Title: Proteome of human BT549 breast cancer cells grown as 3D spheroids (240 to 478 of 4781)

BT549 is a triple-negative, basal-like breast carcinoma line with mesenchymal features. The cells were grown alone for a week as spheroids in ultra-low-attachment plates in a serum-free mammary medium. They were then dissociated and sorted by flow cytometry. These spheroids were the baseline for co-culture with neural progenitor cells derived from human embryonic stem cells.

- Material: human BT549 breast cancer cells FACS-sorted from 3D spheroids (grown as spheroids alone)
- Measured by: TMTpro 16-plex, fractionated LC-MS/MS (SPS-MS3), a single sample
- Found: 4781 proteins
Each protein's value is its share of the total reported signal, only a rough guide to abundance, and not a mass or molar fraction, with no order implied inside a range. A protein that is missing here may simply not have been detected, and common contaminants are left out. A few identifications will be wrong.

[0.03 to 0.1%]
- ACADM (Medium-chain specific acyl-CoA dehydrogenase, mitochondrial) [P11310]
- ACAT1 (Acetyl-CoA acetyltransferase, mitochondrial) [P24752]
- ACO1 (Cytoplasmic aconitate hydratase) [P21399]
- ACO2 (Aconitate hydratase, mitochondrial) [Q99798]
- ACOT7 (Cytosolic acyl coenzyme A thioester hydrolase) [O00154]
- ACTR2 (Actin-related protein 2) [P61160]
- ACTR3 (Actin-related protein 3) [P61158]
- AHCY (Adenosylhomocysteinase) [P23526]
- AHSA1 (Activator of 90 kDa heat shock protein ATPase homolog 1) [O95433]
- AK2 (Adenylate kinase 2, mitochondrial) [P54819]
- AKR1A1 (Aldo-keto reductase family 1 member A1) [P14550]
- ANP32B (Acidic leucine-rich nuclear phosphoprotein 32 family member B) [Q92688]
- ANXA1 (Annexin A1) [P04083]
- ANXA5 (Annexin A5) [P08758]
- AP2B1 (AP-2 complex subunit beta) [P63010]
- API5 (Apoptosis inhibitor 5) [Q9BZZ5]
- ARF3 (ADP-ribosylation factor 3) [P61204]
- ARF4 (ADP-ribosylation factor 4) [P18085]
- ARHGEF2 (Rho guanine nucleotide exchange factor 2) [Q92974]
- ARPC2 (Actin-related protein 2/3 complex subunit 2) [O15144]
- ATIC (Bifunctional purine biosynthesis protein ATIC) [P31939]
- ATP6V1A (V-type proton ATPase catalytic subunit A) [P38606]
- BCLAF1 (Bcl-2-associated transcription factor 1) [Q9NYF8]
- CAD (Multifunctional protein CAD) [P27708]
- CALD1 (Caldesmon) [Q05682]
- CAPG (Macrophage-capping protein) [P40121]
- CAPN1 (Calpain-1 catalytic subunit) [P07384]
- CAPZB (F-actin-capping protein subunit beta) [P47756]
- CARS1 (Cysteine--tRNA ligase, cytoplasmic) [P49589]
- CBR1 (Carbonyl reductase [NADPH] 1) [P16152]
- CCAR2 (Cell cycle and apoptosis regulator protein 2) [Q8N163]
- CDC37 (Hsp90 co-chaperone Cdc37) [Q16543]
- CDK1 (Cyclin-dependent kinase 1) [P06493]
- CKAP5 (Cytoskeleton-associated protein 5) [Q14008]
- CLIC1 (Chloride intracellular channel protein 1) [O00299]
- CNDP2 (Cytosolic non-specific dipeptidase) [Q96KP4]
- CNN3 (Calponin-3) [Q15417]
- CNOT1 (CCR4-NOT transcription complex subunit 1) [A5YKK6]
- COPB1 (Coatomer subunit beta) [P53618]
- COPB2 (Coatomer subunit beta') [P35606]
- COPG1 (Coatomer subunit gamma-1) [Q9Y678]
- COTL1 (Coactosin-like protein) [Q14019]
- CSNK2A1 (Casein kinase II subunit alpha) [P68400]
- CTNNA1 (Catenin alpha-1) [P35221]
- CTNND1 (Catenin delta-1) [O60716]
- CTSD (Cathepsin D) [P07339]
- CTTN (Src substrate cortactin) [Q14247]
- CUL4B (Cullin-4B) [Q13620]
- CYCS (Cytochrome c) [P99999]
- DARS1 (Aspartate--tRNA ligase, cytoplasmic) [P14868]
- DCTN1 (Dynactin subunit 1) [Q14203]
- DDX1 (ATP-dependent RNA helicase DDX1) [Q92499]
- DDX5 (Probable ATP-dependent RNA helicase DDX5) [P17844]
- DIAPH1 (Protein diaphanous homolog 1) [O60610]
- DPYSL3 (Dihydropyrimidinase-related protein 3) [Q14195]
- DST (Dystonin) [Q03001]
- EEA1 (Early endosome antigen 1) [Q15075]
- EHD1 (EH domain-containing protein 1) [Q9H4M9]
- EIF2S2 (Eukaryotic translation initiation factor 2 subunit 2) [P20042]
- EIF3C (Eukaryotic translation initiation factor 3 subunit C) [Q99613]
- EIF3E (Eukaryotic translation initiation factor 3 subunit E) [P60228]
- EIF3F (Eukaryotic translation initiation factor 3 subunit F) [O00303]
- EIF3L (Eukaryotic translation initiation factor 3 subunit L) [Q9Y262]
- EIF4H (Eukaryotic translation initiation factor 4H) [Q15056]
- EIF5 (Eukaryotic translation initiation factor 5) [P55010]
- ELAVL1 (ELAV-like protein 1) [Q15717]
- EPPK1 (Epiplakin) [P58107]
- ERO1A (ERO1-like protein alpha) [Q96HE7]
- FDPS (Farnesyl pyrophosphate synthase) [P14324]
- FH (Fumarate hydratase, mitochondrial) [P07954]
- FKBP10 (Peptidyl-prolyl cis-trans isomerase FKBP10) [Q96AY3]
- FNTB (Protein farnesyltransferase subunit beta) [P49356]
- FUBP3 (Far upstream element-binding protein 3) [Q96I24]
- FUS (RNA-binding protein FUS) [P35637]
- G3BP1 (Ras GTPase-activating protein-binding protein 1) [Q13283]
- GCN1 (Stalled ribosome sensor GCN1) [Q92616]
- GLOD4 (Glyoxalase domain-containing protein 4) [Q9HC38]
- GLUD1 (Glutamate dehydrogenase 1, mitochondrial) [P00367]
- GMPS (GMP synthase [glutamine-hydrolyzing]) [P49915]
- GOT1 (Aspartate aminotransferase, cytoplasmic) [P17174]
- GRHPR (Glyoxylate reductase/hydroxypyruvate reductase) [Q9UBQ7]
- GSN (Gelsolin) [P06396]
- GSPT1 (Eukaryotic peptide chain release factor GTP-binding subunit ERF3A) [P15170]
- GSS (Glutathione synthetase) [P48637]
- HADHA (Trifunctional enzyme subunit alpha, mitochondrial) [P40939]
- HCFC1 (Host cell factor 1) [P51610]
- HDGF (Hepatoma-derived growth factor) [P51858]
- HEXB (Beta-hexosaminidase subunit beta) [P07686]
- HMGB1 (High mobility group protein B1) [P09429]
- HNRNPD (Heterogeneous nuclear ribonucleoprotein D0) [Q14103]
- HNRNPF (Heterogeneous nuclear ribonucleoprotein F) [P52597]
- HNRNPH1 (Heterogeneous nuclear ribonucleoprotein H) [P31943]
- HNRNPH3 (Heterogeneous nuclear ribonucleoprotein H3) [P31942]
- HNRNPL (Heterogeneous nuclear ribonucleoprotein L) [P14866]
- HNRNPUL1 (Heterogeneous nuclear ribonucleoprotein U-like protein 1) [Q9BUJ2]
- HNRNPUL2 (Heterogeneous nuclear ribonucleoprotein U-like protein 2) [Q1KMD3]
- HSD17B4 (Peroxisomal multifunctional enzyme type 2) [P51659]
- IARS2 (Isoleucine--tRNA ligase, mitochondrial) [Q9NSE4]
- IDH1 (Isocitrate dehydrogenase [NADP] cytoplasmic) [O75874]
- IMPDH2 (Inosine-5'-monophosphate dehydrogenase 2) [P12268]
- INA (Alpha-internexin) [Q16352]
- KHSRP (Far upstream element-binding protein 2) [Q92945]
- KIF5B (Kinesin-1 heavy chain) [P33176]
- KPNB1 (Importin subunit beta-1) [Q14974]
- LMNB1 (Lamin-B1) [P20700]
- LMNB2 (Lamin-B2) [Q03252]
- LONP1 (Lon protease homolog, mitochondrial) [P36776]
- LRPAP1 (Alpha-2-macroglobulin receptor-associated protein) [P30533]
- MAP1B (Microtubule-associated protein 1B) [P46821]
- MAPRE1 (Microtubule-associated protein RP/EB family member 1) [Q15691]
- MAT2A (S-adenosylmethionine synthase isoform type-2) [P31153]
- MCM2 (DNA replication licensing factor MCM2) [P49736]
- MCM3 (DNA replication licensing factor MCM3) [P25205]
- MCM4 (DNA replication licensing factor MCM4) [P33991]
- MCM5 (DNA replication licensing factor MCM5) [P33992]
- MCM6 (DNA replication licensing factor MCM6) [Q14566]
- MCM7 (DNA replication licensing factor MCM7) [P33993]
- ME2 (NAD-dependent malic enzyme, mitochondrial) [P23368]
- MSH2 (DNA mismatch repair protein Msh2) [P43246]
- MTA2 (Metastasis-associated protein MTA2) [O94776]
- MTAP (S-methyl-5'-thioadenosine phosphorylase) [Q13126]
- MYH14 (Myosin-14) [Q7Z406]
- MYO1C (Unconventional myosin-Ic) [O00159]
- NAA15 (N-alpha-acetyltransferase 15, NatA auxiliary subunit) [Q9BXJ9]
- NDUFS1 (NADH-ubiquinone oxidoreductase 75 kDa subunit, mitochondrial) [P28331]
- NIBAN2 (Protein Niban 2) [Q96TA1]
- NNMT (Nicotinamide N-methyltransferase) [P40261]
- NPM1 (Nucleophosmin) [P06748]
- NRDC (Nardilysin) [O43847]
- NT5C2 (Cytosolic purine 5'-nucleotidase) [P49902]
- NUP93 (Nuclear pore complex protein Nup93) [Q8N1F7]
- OGDH (2-oxoglutarate dehydrogenase complex component E1) [Q02218]
- OLA1 (Obg-like ATPase 1) [Q9NTK5]
- OTUB1 (Ubiquitin thioesterase OTUB1) [Q96FW1]
- P4HA1 (Prolyl 4-hydroxylase subunit alpha-1) [P13674]
- PA2G4 (Proliferation-associated protein 2G4) [Q9UQ80]
- PAFAH1B1 (Platelet-activating factor acetylhydrolase IB subunit beta) [P43034]
- PARK7 (Parkinson disease protein 7) [Q99497]
- PCNA (Proliferating cell nuclear antigen) [P12004]
- PDHB (Pyruvate dehydrogenase E1 component subunit beta, mitochondrial) [P11177]
- PDLIM5 (PDZ and LIM domain protein 5) [Q96HC4]
- PFAS (Phosphoribosylformylglycinamidine synthase) [O15067]
- PFN2 (Profilin-2) [P35080]
- PGAM1 (Phosphoglycerate mutase 1) [P18669]
- PLD3 (5'-3' exonuclease PLD3) [Q8IV08]
- PLIN3 (Perilipin-3) [O60664]
- PLOD3 (Multifunctional procollagen lysine hydroxylase and glycosyltransferase LH3) [O60568]
- PNP (Purine nucleoside phosphorylase) [P00491]
- PPA2 (Inorganic pyrophosphatase 2, mitochondrial) [Q9H2U2]
- PPP2R1A (Serine/threonine-protein phosphatase 2A 65 kDa regulatory subunit A alpha isoform) [P30153]
- PRMT5 (Protein arginine N-methyltransferase 5) [O14744]
- PSMA3 (Proteasome subunit alpha type-3) [P25788]
- PSMA5 (Proteasome subunit alpha type-5) [P28066]
- PSMA7 (Proteasome subunit alpha type-7) [O14818]
- PSMC1 (26S proteasome regulatory subunit 4) [P62191]
- PSMC2 (26S proteasome regulatory subunit 7) [P35998]
- PSMC5 (26S proteasome regulatory subunit 8) [P62195]
- PSMD1 (26S proteasome non-ATPase regulatory subunit 1) [Q99460]
- PSMD12 (26S proteasome non-ATPase regulatory subunit 12) [O00232]
- PSMD3 (26S proteasome non-ATPase regulatory subunit 3) [O43242]
- PSMD6 (26S proteasome non-ATPase regulatory subunit 6) [Q15008]
- PSME1 (Proteasome activator complex subunit 1) [Q06323]
- PSME2 (Proteasome activator complex subunit 2) [Q9UL46]
- PSME3 (Proteasome activator complex subunit 3) [P61289]
- PSPC1 (Paraspeckle component 1) [Q8WXF1]
- PTBP1 (Polypyrimidine tract-binding protein 1) [P26599]
- PUF60 (Poly(U)-binding-splicing factor PUF60) [Q9UHX1]
- PYGL (Glycogen phosphorylase, liver form) [P06737]
- QARS1 (Glutamine--tRNA ligase) [P47897]
- RAD50 (DNA repair protein RAD50) [Q92878]
- RANBP2 (E3 SUMO-protein ligase RanBP2) [P49792]
- RANGAP1 (Ran GTPase-activating protein 1) [P46060]
- RBBP4 (Histone-binding protein RBBP4) [Q09028]
- RBM12 (RNA-binding protein 12) [Q9NTZ6]
- RBMX (RNA-binding motif protein, X chromosome) [P38159]
- RNPEP (Aminopeptidase B) [Q9H4A4]
- RPA1 (Replication protein A 70 kDa DNA-binding subunit) [P27694]
- RPL10A (Large ribosomal subunit protein uL1) [P62906]
- RPL15 (Large ribosomal subunit protein eL15) [P61313]
- RPL17 (Large ribosomal subunit protein uL22) [P18621]
- RPL6 (Large ribosomal subunit protein eL6) [Q02878]
- RPL7A (Large ribosomal subunit protein eL8) [P62424]
- RPS15A (Small ribosomal subunit protein uS8) [P62244]
- RPS19 (Small ribosomal subunit protein eS19) [P39019]
- RPS2 (Small ribosomal subunit protein uS5) [P15880]
- RPS28 (Small ribosomal subunit protein eS28) [P62857]
- RPS4X (Small ribosomal subunit protein eS4, X isoform) [P62701]
- RPS7 (Small ribosomal subunit protein eS7) [P62081]
- RPS8 (Small ribosomal subunit protein eS8) [P62241]
- RPSA (Small ribosomal subunit protein uS2) [P08865]
- RRBP1 (Ribosome-binding protein 1) [Q9P2E9]
- RRM1 (Ribonucleoside-diphosphate reductase large subunit) [P23921]
- RTCB (RNA-splicing ligase RtcB homolog) [Q9Y3I0]
- SAMHD1 (Deoxynucleoside triphosphate triphosphohydrolase SAMHD1) [Q9Y3Z3]
- SART3 (Spliceosome associated factor 3, U4/U6 recycling protein) [Q15020]
- SCP2 (Sterol carrier protein 2) [P22307]
- SDCBP (Syntenin-1) [O00560]
- SEC31A (Protein transport protein Sec31A) [D6REX3]
- SF3A3 (Splicing factor 3A subunit 3) [Q12874]
- SHMT2 (Serine hydroxymethyltransferase, mitochondrial) [P34897]
- SMARCA1 (SWI/SNF-related matrix-associated actin-dependent regulator of chromatin subfamily A member 1) [P28370]
- SMARCC2 (SWI/SNF complex subunit SMARCC2) [Q8TAQ2]
- SMC1A (Structural maintenance of chromosomes protein 1A) [Q14683]
- SMC2 (Structural maintenance of chromosomes protein 2) [O95347]
- SMC3 (Structural maintenance of chromosomes protein 3) [Q9UQE7]
- SNRNP70 (U1 small nuclear ribonucleoprotein 70 kDa) [P08621]
- SNRPA (U1 small nuclear ribonucleoprotein A) [P09012]
- SNRPB (Small nuclear ribonucleoprotein-associated proteins B and B') [P14678]
- SNX12 (Sorting nexin-12) [Q9UMY4]
- SNX2 (Sorting nexin-2) [O60749]
- SNX3 (Sorting nexin-3) [O60493]
- SRRT (Serrate RNA effector molecule homolog) [Q9BXP5]
- ST13 (Hsc70-interacting protein) [P50502]
- STAT3 (Signal transducer and activator of transcription 3) [P40763]
- SUPT6H (Transcription elongation factor SPT6) [Q7KZ85]
- TAGLN (Transgelin) [Q01995]
- THOP1 (Thimet oligopeptidase) [P52888]
- THRAP3 (Thyroid hormone receptor-associated protein 3) [Q9Y2W1]
- TNKS1BP1 (182 kDa tankyrase-1-binding protein) [Q9C0C2]
- TOP2B (DNA topoisomerase 2-beta) [Q02880]
- TPI1 (Triosephosphate isomerase) [P60174]
- TPM3 (Tropomyosin alpha-3 chain) [P06753]
- TPP2 (Tripeptidyl-peptidase 2) [P29144]
- TRAP1 (Heat shock protein 75 kDa, mitochondrial) [Q12931]
- TRIM25 (E3 ubiquitin/ISG15 ligase TRIM25) [Q14258]
- TUBB (Tubulin beta chain) [P07437]
- TUBB2A (Tubulin beta-2A chain) [Q13885]
- TUFM (Elongation factor Tu, mitochondrial) [P49411]
- TXNL1 (Thioredoxin-like protein 1) [O43396]
- TXNRD1 (Thioredoxin reductase 1, cytoplasmic) [Q16881]
- UGDH (UDP-glucose 6-dehydrogenase) [O60701]
- UGGT1 (UDP-glucose:glycoprotein glucosyltransferase 1) [Q9NYU2]
- USO1 (General vesicular transport factor p115) [O60763]
- USP14 (Ubiquitin carboxyl-terminal hydrolase 14) [P54578]
- VPS26A (Vacuolar protein sorting-associated protein 26A) [O75436]
- WDR1 (WD repeat-containing protein 1) [O75083]
- XPO1 (Exportin-1) [O14980]
- XRN2 (5'-3' exoribonuclease 2) [Q9H0D6]
- YWHAZ (14-3-3 protein zeta/delta) [P63104]